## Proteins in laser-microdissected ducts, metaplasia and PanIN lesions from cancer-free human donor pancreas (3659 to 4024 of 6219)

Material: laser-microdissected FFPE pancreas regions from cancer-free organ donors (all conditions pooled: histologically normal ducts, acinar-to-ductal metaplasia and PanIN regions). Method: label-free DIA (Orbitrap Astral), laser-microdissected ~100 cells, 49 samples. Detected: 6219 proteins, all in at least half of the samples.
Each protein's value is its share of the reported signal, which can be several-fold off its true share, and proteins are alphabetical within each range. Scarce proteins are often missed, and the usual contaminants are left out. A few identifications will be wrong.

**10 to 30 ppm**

| gene | accession |
| --- | --- |
| AAAS | Q9NRG9 |
| AAK1 | Q2M2I8 |
| ACOT7 | O00154 |
| ACYP2 | P14621 |
| ALG9 | Q9H6U8 |
| ALKBH5 | Q6P6C2 |
| AOC3 | Q16853 |
| AP1S1 | P61966 |
| APOOL | Q6UXV4 |
| ARFGAP1 | Q8N6T3 |
| ARFGEF3 | Q5TH69 |
| ARFIP2 | P53365 |
| ARHGAP26 | Q9UNA1 |
| ARHGEF10L | Q9HCE6 |
| ARPP19 | P56211 |
| ATG3 | Q9NT62 |
| ATG5 | Q9H1Y0 |
| ATM | Q13315 |
| ATRX | P46100 |
| B4GAT1 | O43505 |
| BAIAP2 | Q9UQB8 |
| BCAM | P50895 |
| BCAR1 | P56945 |
| BCCIP | Q9P287 |
| BCKDK | O14874 |
| BET1L | Q9NYM9 |
| BMI1 | P35226 |
| BMS1 | Q14692 |
| BORCS5 | Q969J3 |
| BRCC3 | P46736 |
| BRD2 | P25440 |
| BTN3A3 | O00478 |
| BUD31 | P41223 |
| BYSL | Q13895 |
| C11orf98 | E9PRG8 |
| C16orf89 | Q6UX73 |
| C1orf198 | Q9H425 |
| C6orf132 | Q5T0Z8 |
| CAPN7 | Q9Y6W3 |
| CAPN9 | O14815 |
| CBFB | Q13951 |
| CCDC134 | Q9H6E4 |
| CCDC25 | Q86WR0 |
| CD82 | P27701 |
| CD99 | P14209 |
| CDC16 | Q13042 |
| CDC26 | Q8NHZ8 |
| CDC40 | O60508 |
| CDC42BPG | Q6DT37 |
| CDK7 | P50613 |
| CEP170B | Q9Y4F5 |
| CFDP1 | Q9UEE9 |
| CIAO2B | Q9Y3D0 |
| CIC | Q96RK0 |
| CLCN2 | P51788 |
| CLCN3 | P51790 |
| CLCN5 | P51795 |
| CLIP1 | P30622 |
| CLPTM1L | Q96KA5 |
| CNOT9 | Q92600 |
| COMMD10 | Q9Y6G5 |
| COQ5 | Q5HYK3 |
| CPE | P16870 |
| CRELD1 | Q96HD1 |
| CRYZL1 | O95825 |
| CSNK1D | P48730 |
| CSNK2B | P67870 |
| CTBS | Q01459 |
| CTCF | P49711 |
| CTDP1 | Q9Y5B0 |
| CUL2 | Q13617 |
| CWC22 | Q9HCG8 |
| CYFIP2 | Q96F07 |
| D2HGDH | Q8N465 |
| DAP3 | P51398 |
| DCK | P27707 |
| DCUN1D1 | Q96GG9 |
| DDA1 | Q9BW61 |
| DDX10 | Q13206 |
| DDX41 | Q9UJV9 |
| DENND10 | Q8TCE6 |
| DGKQ | P52824 |
| DHX32 | Q7L7V1 |
| DHX36 | Q9H2U1 |
| DIP2A | Q14689 |
| DMAC2L | Q99766 |
| DMAP1 | Q9NPF5 |
| DNAJB2 | P25686 |
| DNAJC13 | O75165 |
| DPP9 | Q86TI2 |
| EEF1A2 | Q05639 |
| EEF2K | O00418 |
| EFR3A | Q14156 |
| EI24 | O14681 |
| ELAC2 | Q9BQ52 |
| EMC4 | Q5J8M3 |
| EML3 | Q32P44 |
| ENGASE | Q8NFI3 |
| EPHB3 | P54753 |
| EPM2AIP1 | Q7L775 |
| EXOC6 | Q8TAG9 |
| EXOSC4 | Q9NPD3 |
| EXOSC7 | Q15024 |
| EXOSC9 | Q06265 |
| FAM91A1 | Q658Y4 |
| FAM98A | Q8NCA5 |
| FNDC3A | Q9Y2H6 |
| FTO | Q9C0B1 |
| FUT8 | Q9BYC5 |
| GALNT15 | Q8N3T1 |
| GEMIN5 | Q8TEQ6 |
| GFOD2 | Q3B7J2 |
| GGH | Q92820 |
| GGPS1 | O95749 |
| GGT7 | Q9UJ14 |
| GIT2 | Q14161 |
| GNPNAT1 | Q96EK6 |
| GOPC | Q9HD26 |
| GORAB | Q5T7V8 |
| GOSR2 | O14653 |
| GRB14 | Q14449 |
| GRB7 | Q14451 |
| GRWD1 | Q9BQ67 |
| GSK3B | P49841 |
| GTF2A2 | P52657 |
| GTF3C4 | Q9UKN8 |
| HECTD1 | Q9ULT8 |
| HERC4 | Q5GLZ8 |
| HGH1 | Q9BTY7 |
| HIF1AN | Q9NWT6 |
| HK2 | P52789 |
| HMBS | P08397 |
| HMGN4 | O00479 |
| HOOK3 | Q86VS8 |
| HS2ST1 | Q7LGA3 |
| HSPB6 | O14558 |
| IFIT3 | O14879 |
| IFRD2 | Q12894 |
| IFT27 | Q9BW83 |
| IGFBP2 | P18065 |
| IGHM | P01871 |
| IGKV2-28/IGKV2D-28 | A0A075B6P5 |
| IGSF3 | O75054 |
| INPPL1 | O15357 |
| INTS5 | Q6P9B9 |
| IRF3 | Q14653 |
| ISY1 | Q9ULR0 |
| ITGA1 | P56199 |
| ITGB5 | P18084 |
| KDM2A | Q9Y2K7 |
| KEAP1 | Q14145 |
| KHDRBS3 | O75525 |
| KIAA0319L | Q8IZA0 |
| KIAA1671 | Q9BY89 |
| KIF13A | Q9H1H9 |
| KIF21A | Q7Z4S6 |
| KLC2 | Q9H0B6 |
| KRI1 | Q8N9T8 |
| LGMN | Q99538 |
| LNPEP | Q9UIQ6 |
| LPGAT1 | Q92604 |
| LYRM4 | Q9HD34 |
| MAN2B2 | Q9Y2E5 |
| MAP2K2 | P36507 |
| MAPKAPK2 | P49137 |
| MCM7 | P33993 |
| MCRIP1 | C9JLW8 |
| MDN1 | Q9NU22 |
| MED23 | Q9ULK4 |
| METTL26 | Q96S19 |
| METTL3 | Q86U44 |
| MGAT2 | Q10469 |
| MICALL1 | Q8N3F8 |
| MICOS13 | Q5XKP0 |
| MINDY1 | Q8N5J2 |
| MINPP1 | Q9UNW1 |
| MMAA | Q8IVH4 |
| MMP3 | P08254 |
| MOB3A | Q96BX8 |
| MPP7 | Q5T2T1 |
| MRPL4 | Q9BYD3 |
| MRPL40 | Q9NQ50 |
| MRPL45 | Q9BRJ2 |
| MRPS15 | P82914 |
| MTFP1 | Q9UDX5 |
| MTHFD1L | Q6UB35 |
| MYBPC1 | Q00872 |
| MYOM1 | P52179 |
| MYORG | Q6NSJ0 |
| NAA10 | P41227 |
| NAA16 | Q6N069 |
| NAA25 | Q14CX7 |
| NADSYN1 | Q6IA69 |
| NCBP3 | Q53F19 |
| NCK1 | P16333 |
| NCOR1 | O75376 |
| NCOR2 | Q9Y618 |
| NDRG3 | Q9UGV2 |
| NDUFB8 | O95169 |
| NDUFS7 | O75251 |
| NFKBIA | P25963 |
| NGLY1 | Q96IV0 |
| NHEJ1 | Q9H9Q4 |
| NIF3L1 | Q9GZT8 |
| NIFK | Q9BYG3 |
| NR2C2 | P49116 |
| NR2C2AP | Q86WQ0 |
| NRBP1 | Q9UHY1 |
| NRCAM | Q92823 |
| NRDC | O43847 |
| NUDT19 | A8MXV4 |
| NUDT2 | P50583 |
| OARD1 | Q9Y530 |
| OCRL | Q01968 |
| ONECUT2 | O95948 |
| OXSM | Q9NWU1 |
| P3H2 | Q8IVL5 |
| PAIP1 | Q9H074 |
| PAK1IP1 | Q9NWT1 |
| PARP12 | Q9H0J9 |
| PARP9 | Q8IXQ6 |
| PAWR | Q96IZ0 |
| PDF | Q9HBH1 |
| PDLIM2 | Q96JY6 |
| PHF2 | O75151 |
| PHRF1 | Q9P1Y6 |
| PHYHD1 | Q5SRE7 |
| PI4K2A | Q9BTU6 |
| PIK3AP1 | Q6ZUJ8 |
| PIK3C2A | O00443 |
| PIK3C3 | Q8NEB9 |
| PLEKHF2 | Q9H8W4 |
| PLXNA2 | O75051 |
| POLG | P54098 |
| POLR1A | O95602 |
| POLR3D | P05423 |
| PPAN | Q9NQ55 |
| PPAT | Q06203 |
| PPIG | Q13427 |
| PPOX | P50336 |
| PPP1R12C | Q9BZL4 |
| PPP1R8 | Q12972 |
| PPP2R5D | Q14738 |
| PPP2R5E | Q16537 |
| PPP3CB | P16298 |
| PPP6C | O00743 |
| PRAG1 | Q86YV5 |
| PRCC | Q92733 |
| PROM2 | Q8N271 |
| PRPF39 | Q86UA1 |
| PRRC2B | Q5JSZ5 |
| PSME3IP1 | Q9GZU8 |
| PTP4A2 | Q12974 |
| PTX3 | P26022 |
| PUM3 | Q15397 |
| PUS7 | Q96PZ0 |
| PXMP2 | Q9NR77 |
| RAB11FIP1 | Q6WKZ4 |
| RAB12 | Q6IQ22 |
| RAB22A | Q9UL26 |
| RABGAP1 | Q9Y3P9 |
| RAI14 | Q9P0K7 |
| RAPH1 | Q70E73 |
| RASAL1 | O95294 |
| RBBP7 | Q16576 |
| RBFOX2 | O43251 |
| RBM5 | P52756 |
| RCL1 | Q9Y2P8 |
| RCOR3 | Q9P2K3 |
| RGS12 | O14924 |
| RHOA | P61586 |
| RIOX2 | Q8IUF8 |
| RIPK1 | Q13546 |
| RIPK3 | Q9Y572 |
| RNASEH2A | O75792 |
| RNF170 | Q96K19 |
| RNF2 | Q99496 |
| RPAP3 | Q9H6T3 |
| RPL7L1 | Q6DKI1 |
| RRP8 | O43159 |
| RSF1 | Q96T23 |
| RTKN | Q9BST9 |
| RTN4IP1 | Q8WWV3 |
| SAP130 | Q9H0E3 |
| SCAF8 | Q9UPN6 |
| SCFD2 | Q8WU76 |
| SEC14L1 | Q92503 |
| SEC62 | Q99442 |
| SEL1L | Q9UBV2 |
| SEPTIN6 | Q14141 |
| SETD7 | Q8WTS6 |
| SH3PXD2B | A1X283 |
| SH3YL1 | Q96HL8 |
| SIPA1L3 | O60292 |
| SIRT2 | Q8IXJ6 |
| SLC2A1 | P11166 |
| SLC33A1 | O00400 |
| SLC4A1AP | Q9BWU0 |
| SLC5A1 | P13866 |
| SMARCA4 | P51532 |
| SMNDC1 | O75940 |
| SMYD3 | Q9H7B4 |
| SNAPIN | O95295 |
| SPEN | Q96T58 |
| SPG7 | Q9UQ90 |
| SPOUT1 | Q5T280 |
| SPTBN2 | O15020 |
| SRBD1 | Q8N5C6 |
| STAT2 | P52630 |
| STBD1 | O95210 |
| STK26 | Q9P289 |
| STX18 | Q9P2W9 |
| SWAP70 | Q9UH65 |
| SYNRG | Q9UMZ2 |
| SYTL4 | Q96C24 |
| TANC1 | Q9C0D5 |
| TANK | Q92844 |
| TBC1D22A | Q8WUA7 |
| TBC1D24 | Q9ULP9 |
| TBC1D30 | Q9Y2I9 |
| TBC1D5 | Q92609 |
| TBCE | Q15813 |
| TBK1 | Q9UHD2 |
| THOC3 | Q96J01 |
| THOP1 | P52888 |
| THTPA | Q9BU02 |
| TIMM10B | Q9Y5J6 |
| TLR3 | O15455 |
| TMC4 | Q7Z404 |
| TMEM102 | Q8N9M5 |
| TMEM128 | Q5BJH2 |
| TMEM165 | Q9HC07 |
| TMEM205 | Q6UW68 |
| TMEM87A | Q8NBN3 |
| TMOD2 | Q9NZR1 |
| TMTC3 | Q6ZXV5 |
| TNS2 | Q63HR2 |
| TOMM22 | Q9NS69 |
| TOR1A | O14656 |
| TOR1AIP2 | Q8NFQ8 |
| TPRN | Q4KMQ1 |
| TRIM3 | O75382 |
| TRIM47 | Q96LD4 |
| TRMT1 | Q9NXH9 |
| TRPT1 | Q86TN4 |
| TSC22D4 | Q9Y3Q8 |
| TSR1 | Q2NL82 |
| TUBGCP3 | Q96CW5 |
| UBE2E3 | Q969T4 |
| UBR5 | O95071 |
| UBXN7 | O94888 |
| UPF2 | Q9HAU5 |
| URB1 | O60287 |
| USP48 | Q86UV5 |
| VPS50 | Q96JG6 |
| VPS53 | Q5VIR6 |
| VPS8 | Q8N3P4 |
| VWA1 | Q6PCB0 |
| WARS2 | Q9UGM6 |
| WDR70 | Q9NW82 |
| WFS1 | O76024 |
| WTAP | Q15007 |
| XRN1 | Q8IZH2 |
| ZNF830 | Q96NB3 |
| ZNRF2 | Q8NHG8 |
| ZW10 | O43264 |